**Pseudomonas aeruginosa vgrG1b (Type VI secretion system spike protein VgrG1b)**

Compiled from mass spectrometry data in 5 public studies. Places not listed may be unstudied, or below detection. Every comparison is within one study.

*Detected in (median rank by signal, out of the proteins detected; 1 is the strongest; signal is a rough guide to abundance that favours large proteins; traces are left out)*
* cultured cells: no. 1600 of 3900 (3 studies, 1100 to 2800)
* cultured cells (Pseudomonas aeruginosa with Pseudomonas phage phiKZ): no. 1700 of 3000 (2 studies, 1700 to 1800)

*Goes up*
* carbenicillin (4 h) vs untreated 4 h control — Pseudomonas aeruginosa clinical isolate LESB58 grown in cation-adjusted Mueller-Hinton broth — 9.6× (n=4)